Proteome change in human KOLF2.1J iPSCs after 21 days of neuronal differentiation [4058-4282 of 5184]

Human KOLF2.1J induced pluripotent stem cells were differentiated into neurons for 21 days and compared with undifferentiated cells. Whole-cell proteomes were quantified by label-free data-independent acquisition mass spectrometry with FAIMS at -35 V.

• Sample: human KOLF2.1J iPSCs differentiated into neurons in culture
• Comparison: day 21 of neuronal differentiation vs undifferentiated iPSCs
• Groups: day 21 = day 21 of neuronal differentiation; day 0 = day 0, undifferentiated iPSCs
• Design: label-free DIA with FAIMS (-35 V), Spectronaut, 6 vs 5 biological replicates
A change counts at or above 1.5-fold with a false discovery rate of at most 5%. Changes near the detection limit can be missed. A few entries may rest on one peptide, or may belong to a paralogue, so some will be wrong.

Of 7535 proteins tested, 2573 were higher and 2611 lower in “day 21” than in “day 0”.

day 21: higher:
• BLVRA, Biliverdin reductase A; 2.1x, q=2e-11
• RAB1A, Ras-related protein Rab-1A; 2.1x, q=2e-05
• CLK3, Dual specificity protein kinase CLK3; 2.1x, q=0.001
• FBXL4, F-box/LRR-repeat protein 4; 2.1x, q=0.002
• TATDN3, Deoxyribonuclease TATDN3; 2.1x, q=0.04
• ZCCHC17, Zinc finger CCHC domain-containing protein 17; 2.1x, q=1e-06
• RABGAP1L, Rab GTPase-activating protein 1-like; 2.1x, q=1e-07
• MEGF10, Multiple epidermal growth factor-like domains protein 10; 2.1x, q=1e-05
• WIPF2, WAS/WASL-interacting protein family member 2; 2.1x, q=4e-08
• RNF130, E3 ubiquitin-protein ligase RNF130; 2.1x, q=6e-07
• RTN4; 2.1x, q=0.007
• ACTR2, Actin-related protein 2; 2.1x, q=2e-11
• ZNF672, Zinc finger protein 672; 2.1x, q=0.003
• PPP1CB, Serine/threonine-protein phosphatase PP1-beta catalytic subunit; 2.1x, q=7e-06
• RFX1, MHC class II regulatory factor RFX1; 2.1x, q=0.02
• IDH1, Isocitrate dehydrogenase [NADP] cytoplasmic; 2.1x, q=9e-08
• LSM11, U7 snRNA-associated Sm-like protein LSm11; 2.1x, q=0.0001
• HMGCL, Hydroxymethylglutaryl-CoA lyase, mitochondrial; 2.1x, q=6e-08
• UCKL1, Uridine-cytidine kinase-like 1; 2.1x, q=0.0002
• SLC12A6, Solute carrier family 12 member 6; 2.1x, q=0.0002
• NAXE, NAD(P)H-hydrate epimerase; 2.1x, q=8e-06
• CEP170B, Centrosomal protein of 170 kDa protein B; 2.1x, q=9e-07
• VPS29, Vacuolar protein sorting-associated protein 29; 2.1x, q=1e-10
• NDUFB7, NADH dehydrogenase [ubiquinone] 1 beta subcomplex subunit 7; 2.1x, q=0.003
• PMVK, Phosphomevalonate kinase; 2.1x, q=9e-06
• FH, Fumarate hydratase, mitochondrial; 2.1x, q=7e-11
• SH3BGRL, Adapter SH3BGRL; 2x, q=7e-08
• PIP5K1A, Phosphatidylinositol 4-phosphate 5-kinase type-1 alpha; 2x, q=6e-05
• VCPIP1, Deubiquitinating protein VCPIP1; 2x, q=2e-07
• MPC2, Mitochondrial pyruvate carrier 2; 2x, q=7e-05
• SMAP1, Stromal membrane-associated protein 1; 2x, q=1e-10
• MESD, LRP chaperone MESD; 2x, q=0.0001
• GGH, Gamma-glutamyl hydrolase; 2x, q=9e-08
• FCSK, L-fucose kinase; 2x, q=0.003
• ZNF250, Zinc finger protein 250; 2x, q=0.003
• WDR91, WD repeat-containing protein 91; 2x, q=9e-07
• BLTP3A, Bridge-like lipid transfer protein family member 3A; 2x, q=0.008
• DGKI, Diacylglycerol kinase; 2x, q=0.004
• VPS52, Vacuolar protein sorting-associated protein 52 homolog; 2x, q=7e-05
• ARMC1, Armadillo repeat-containing protein 1; 2x, q=9e-08
• EXOC5, Exocyst complex component 5; 2x, q=3e-10
• TSC22D1, TSC22 domain family protein 1; 2x, q=3e-07
• SNAPIN, SNARE-associated protein Snapin; 2x, q=0.01
• PPCS, Phosphopantothenate--cysteine ligase; 2x, q=0.0005
• H3C1/H3-3A/H3-4/…, Histone H3.1; 2x, q=0.0005
• ABCC10, ATP-binding cassette sub-family C member 10; 2x, q=0.01
• H2BC20P/H2BC19P, Putative histone H2B type 2-C; 2x, q=0.004
• CLTC, Clathrin heavy chain 1; 2x, q=4e-10
• H1-4, Histone H1.4; 2x, q=1e-05
• EXOC2, Exocyst complex component 2; 2x, q=6e-08
• FNBP1L, Formin-binding protein 1-like; 2x, q=9e-05
• OSGEPL1, tRNA N6-adenosine threonylcarbamoyltransferase, mitochondrial; 2x, q=0.0008
• RTCA, RNA 3'-terminal phosphate cyclase; 2x, q=4e-09
• TBC1D20, TBC1 domain family member 20; 2x, q=4e-07
• PIGQ, Phosphatidylinositol N-acetylglucosaminyltransferase subunit Q; 2x, q=6e-06
• SLC25A40, Mitochondrial glutathione transporter SLC25A40; 2x, q=6e-08
• AADAT, Kynurenine/alpha-aminoadipate aminotransferase, mitochondrial; 2x, q=0.007
• SPATA2, Spermatogenesis-associated protein 2; 2x, q=0.005
• LPGAT1, Acyl-CoA:lysophosphatidylglycerol acyltransferase 1; 2x, q=7e-07
• ACADVL, Very long-chain specific acyl-CoA dehydrogenase, mitochondrial; 2x, q=5e-10
• SLC36A1, Proton-coupled amino acid transporter 1; 2x, q=0.03
• ARRB2, Beta-arrestin-2; 2x, q=0.0008
• ARF5, ADP-ribosylation factor 5; 2x, q=0.0007
• MTPN, Myotrophin; 2x, q=8e-05
• ARMH3, Armadillo-like helical domain-containing protein 3; 2x, q=7e-09
• CCNY, Cyclin-Y; 2x, q=0.0005
• TMEM14C, Transmembrane protein 14C; 2x, q=0.02
• PGBD1, PiggyBac transposable element-derived protein 1; 2x, q=0.02
• CCDC50, Coiled-coil domain-containing protein 50; 2x, q=7e-07
• PTPRA, Receptor-type tyrosine-protein phosphatase alpha; 2x, q=2e-09
• PTP4A2, Protein tyrosine phosphatase type IVA 2; 2x, q=0.0001
• AKAP9, A-kinase anchor protein 9; 2x, q=7e-07
• MMUT, Methylmalonyl-CoA mutase, mitochondrial; 2x, q=1e-09
• ANKRD46, Ankyrin repeat domain-containing protein 46; 2x, q=0.001
• ANK1, Ankyrin-1; 2x, q=8e-06
• OLFML2B, Olfactomedin-like protein 2B; 2x, q=0.0002
• SGTA, Small glutamine-rich tetratricopeptide repeat-containing protein alpha; 2x, q=6e-05
• RAB39B, Ras-related protein Rab-39B; 2x, q=0.01
• SNF8, Vacuolar-sorting protein SNF8; 2x, q=3e-05
• PFDN1, Prefoldin subunit 1; 2x, q=0.005
• AKR7A2, Aflatoxin B1 aldehyde reductase member 2; 2x, q=5e-08
• HECTD3, E3 ubiquitin-protein ligase HECTD3; 2x, q=2e-06
• UBQLN2, Ubiquilin-2; 2x, q=0.004
• NDUFAF6, NADH dehydrogenase (ubiquinone) complex I, assembly factor 6; 2x, q=6e-05
• CYTH2, Cytohesin-2; 2x, q=5e-07
• MDH1, Malate dehydrogenase, cytoplasmic; 2x, q=6e-10
• ETFB, Electron transfer flavoprotein subunit beta; 2x, q=1e-09
• AGTPBP1, Cytosolic carboxypeptidase 1; 2x, q=5e-07
• ECHS1, Enoyl-CoA hydratase, mitochondrial; 2x, q=3e-10
• SPECC1L, Cytospin-A; 2x, q=9e-08
• CAB39, Calcium-binding protein 39; 2x, q=9e-08
• FABP3, Fatty acid-binding protein, heart; 2x, q=0.008
• IFIT5, Interferon-induced protein with tetratricopeptide repeats 5; 2x, q=0.001
• COX7A2L, Cytochrome c oxidase subunit 7A2-like, mitochondrial; 2x, q=8e-05
• PFN1, Profilin-1; 2x, q=2e-05
• WDR48, WD repeat-containing protein 48; 2x, q=8e-08
• ACOT2, Acyl-coenzyme A thioesterase 2, mitochondrial; 2x, q=0.0006
• RAPGEF2, Rap guanine nucleotide exchange factor 2; 2x, q=6e-07
• ICA1, Islet cell autoantigen 1; 2x, q=0.009
• RASA1, Ras GTPase-activating protein 1; 2x, q=9e-09
• GALE, UDP-glucose 4-epimerase; 1.9x, q=1e-07
• ATAD2B, ATPase family AAA domain-containing protein 2B; 1.9x, q=2e-05
• ARHGAP23, Rho GTPase-activating protein 23; 1.9x, q=0.0003
• PHF21B, PHD finger protein 21B; 1.9x, q=0.0004
• BCLAF3, BCLAF1 and THRAP3 family member 3; 1.9x, q=0.003
• NIT1, Deaminated glutathione amidase; 1.9x, q=4e-08
• RPS6KA2, Ribosomal protein S6 kinase alpha-2; 1.9x, q=8e-06
• EHD3, EH domain-containing protein 3; 1.9x, q=1e-07
• B4GAT1, Beta-1,4-glucuronyltransferase 1; 1.9x, q=0.02
• HACE1, E3 ubiquitin-protein ligase HACE1; 1.9x, q=0.001
• BPNT2, Golgi-resident adenosine 3',5'-bisphosphate 3'-phosphatase; 1.9x, q=9e-07
• DMD, Dystrophin; 1.9x, q=0.02

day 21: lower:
• CCNL2, Cyclin-L2; 1.9x, q=3e-05
• OAT, Ornithine aminotransferase, mitochondrial; 1.9x, q=1e-09
• SP2, Transcription factor Sp2; 1.9x, q=8e-07
• PNKP, Bifunctional polynucleotide phosphatase/kinase; 1.9x, q=2e-07
• GREB1L, GREB1-like protein; 1.9x, q=6e-07
• XPC, DNA repair protein complementing XP-C cells; 1.9x, q=2e-08
• EIF5, Eukaryotic translation initiation factor 5; 1.9x, q=2e-06
• TMEM209, Transmembrane protein 209; 1.9x, q=3e-06
• PRMT1, Protein arginine N-methyltransferase 1; 1.9x, q=4e-10
• HEBP1, Heme-binding protein 1; 1.9x, q=9e-08
• ZBTB11, Zinc finger and BTB domain-containing protein 11; 1.9x, q=0.009
• ANAPC4, Anaphase-promoting complex subunit 4; 1.9x, q=6e-08
• GOLGB1, Golgin subfamily B member 1; 1.9x, q=4e-06
• PLPP3, Phospholipid phosphatase 3; 1.9x, q=0.0009
• ADSS2, Adenylosuccinate synthetase isozyme 2; 1.9x, q=6e-11
• HIRA, Protein HIRA; 1.9x, q=2e-06
• NOMO3/NOMO2, BOS complex subunit NOMO3; 1.9x, q=9e-06
• SON, Protein SON; 1.9x, q=8e-08
• AKAP8, A-kinase anchor protein 8; 1.9x, q=6e-08
• RAPGEF6, Rap guanine nucleotide exchange factor 6; 1.9x, q=1e-06
• GLE1, mRNA export factor GLE1; 1.9x, q=1e-05
• FUNDC1, FUN14 domain-containing protein 1; 1.9x, q=0.002
• SCAF4, SR-related and CTD-associated factor 4; 1.9x, q=5e-09
• CHD6, Chromodomain-helicase-DNA-binding protein 6; 1.9x, q=0.0002
• IFRD1, Interferon-related developmental regulator 1; 1.9x, q=0.01
• FERMT2, Fermitin family homolog 2; 1.9x, q=1e-09
• RBM45, RNA-binding protein 45; 1.9x, q=0.001
• GTPBP10, GTP-binding protein 10; 1.9x, q=0.0006
• GTF3C5, General transcription factor 3C polypeptide 5; 1.9x, q=1e-08
• RPP40, Ribonuclease P protein subunit p40; 1.9x, q=9e-08
• KDM1A, Lysine-specific histone demethylase 1A; 1.9x, q=3e-09
• ARMC6, Armadillo repeat-containing protein 6; 1.9x, q=2e-09
• SYMPK, Symplekin; 1.9x, q=5e-07
• POC5, Centrosomal protein POC5; 1.9x, q=0.02
• RCOR2, REST corepressor 2; 1.9x, q=5e-08
• DAZAP1, DAZ-associated protein 1; 1.9x, q=2e-08
• PAN3, PAN2-PAN3 deadenylation complex subunit PAN3; 1.9x, q=4e-05
• MTARC1, Mitochondrial amidoxime-reducing component 1; 1.9x, q=3e-08
• UBXN4, UBX domain-containing protein 4; 1.9x, q=0.0002
• PMS2, Mismatch repair endonuclease PMS2; 1.9x, q=3e-06
• U2AF2, Splicing factor U2AF 65 kDa subunit; 1.9x, q=2e-07
• RGPD1/RGPD2, RANBP2-like and GRIP domain-containing protein 1; 1.9x, q=0.05
• AHCY, Adenosylhomocysteinase; 1.9x, q=2e-07
• ZC3H18, Zinc finger CCCH domain-containing protein 18; 1.9x, q=2e-05
• CSRP1, Cysteine and glycine-rich protein 1; 1.9x, q=2e-09
• TAF9, Transcription initiation factor TFIID subunit 9; 1.9x, q=7e-06
• DAG1, Dystroglycan 1; 1.9x, q=0.0001
• DDRGK1, DDRGK domain-containing protein 1; 1.9x, q=6e-09
• ZRSR2P1/ZRSR2, U2 small nuclear ribonucleoprotein auxiliary factor 35 kDa subunit-related protein 1; 1.9x, q=0.003
• BLVRB, Flavin reductase (NADPH); 1.9x, q=0.005
• AP3B1, AP-3 complex subunit beta-1; 1.9x, q=0.01
• SRM, Spermidine synthase; 1.9x, q=4e-07
• SEH1L, Nucleoporin SEH1; 1.9x, q=8e-06
• MED12L, Mediator of RNA polymerase II transcription subunit 12-like protein; 1.9x, q=0.02
• TCERG1, Transcription elongation regulator 1; 1.9x, q=1e-08
• EIF3B, Eukaryotic translation initiation factor 3 subunit B; 1.9x, q=2e-10
• UPF3B, Regulator of nonsense transcripts 3B; 1.9x, q=2e-07
• TSN, Translin; 1.9x, q=5e-08
• RPS11, Small ribosomal subunit protein uS17; 1.9x, q=4e-08
• NPC1, NPC intracellular cholesterol transporter 1; 1.9x, q=2e-08
• CTSL, Procathepsin L; 1.9x, q=6e-06
• MDM4, Protein Mdm4; 1.9x, q=0.001
• RANBP3, Ran-binding protein 3; 1.9x, q=2e-09
• ABCA1, Phospholipid-transporting ATPase ABCA1; 1.9x, q=2e-07
• ITM2C, Integral membrane protein 2C; 1.9x, q=6e-08
• MRPL42, Large ribosomal subunit protein mL42; 1.9x, q=7e-07
• RNPEP, Aminopeptidase B; 1.9x, q=2e-07
• EIF2A, Eukaryotic translation initiation factor 2A; 1.9x, q=1e-09
• ORMDL3, ORM1-like protein 3; 1.9x, q=7e-07
• HMGB1, High mobility group protein B1; 1.9x, q=2e-05
• SMAD4, Mothers against decapentaplegic homolog 4; 1.9x, q=6e-10
• RNF40, E3 ubiquitin-protein ligase BRE1B; 1.9x, q=2e-09
• AP5B1, AP-5 complex subunit beta-1; 1.9x, q=0.001
• CWC25, Pre-mRNA-splicing factor CWC25 homolog; 1.9x, q=0.002
• MFGE8, Lactadherin; 1.9x, q=4e-07
• RPS14, Small ribosomal subunit protein uS11; 1.9x, q=0.0002
• HPRT1, Hypoxanthine-guanine phosphoribosyltransferase; 1.9x, q=0.0004
• POLR3H, DNA-directed RNA polymerase III subunit RPC8; 1.9x, q=0.009
• NUP54, Nucleoporin p54; 1.9x, q=3e-09
• CDK13, Cyclin-dependent kinase 13; 1.9x, q=5e-05
• ILF3, Interleukin enhancer-binding factor 3; 1.9x, q=3e-09
• DCAF11, DDB1- and CUL4-associated factor 11; 1.9x, q=5e-06
• NUDC, Nuclear migration protein nudC; 1.9x, q=9e-07
• SPTLC2, Serine palmitoyltransferase 2; 1.9x, q=8e-08
• DNMBP, Dynamin-binding protein; 1.9x, q=2e-05
• NUDT4, Diphosphoinositol polyphosphate phosphohydrolase 2; 1.9x, q=2e-05
• SND1, Staphylococcal nuclease domain-containing protein 1; 1.9x, q=3e-08
• FUS, RNA-binding protein FUS; 1.9x, q=8e-09
• USO1, General vesicular transport factor p115; 1.9x, q=2e-08
• RHBDD3, Rhomboid domain-containing protein 3; 1.9x, q=0.002
• NUP93, Nuclear pore complex protein Nup93; 1.9x, q=2e-10
• RAD17, Cell cycle checkpoint protein RAD17; 1.9x, q=2e-06
• ARID2, AT-rich interactive domain-containing protein 2; 1.9x, q=0.005
• RFXAP, Regulatory factor X-associated protein; 1.9x, q=6e-05
• METTL2B, tRNA N(3)-cytidine methyltransferase METTL2B; 1.9x, q=0.0002
• PDCD2L, Programmed cell death protein 2-like; 1.9x, q=5e-05
• BIRC6, Dual E2 ubiquitin-conjugating enzyme/E3 ubiquitin-protein ligase BIRC6; 1.9x, q=3e-09
• GID4, Glucose-induced degradation protein 4 homolog; 1.9x, q=0.03
• ANGPTL2, Angiopoietin-related protein 2; 1.9x, q=0.02
• ARG1, Arginase-1; 1.9x, q=0.03
• GTF2F1, General transcription factor IIF subunit 1; 1.9x, q=1e-08
• EIF1AD, Probable RNA-binding protein EIF1AD; 1.9x, q=0.0008
• YME1L1, ATP-dependent zinc metalloprotease YME1L1; 1.9x, q=8e-10
• RTF2, Replication termination factor 2; 1.9x, q=2e-05
• SRI, Sorcin; 1.9x, q=0.01
• DLG1, Disks large homolog 1; 1.9x, q=5e-08
• ZNF532, Zinc finger protein 532; 1.9x, q=5e-07
• MED23, Mediator of RNA polymerase II transcription subunit 23; 1.9x, q=0.002
• NIPBL, Nipped-B-like protein; 1.9x, q=3e-06
• PURA, Transcriptional activator protein Pur-alpha; 1.9x, q=0.01
• GCFC2, Intron Large complex component GCFC2; 1.9x, q=0.04
• PELP1, Proline-, glutamic acid- and leucine-rich protein 1; 1.9x, q=6e-09
• SENP3, Sentrin-specific protease 3; 1.9x, q=1e-06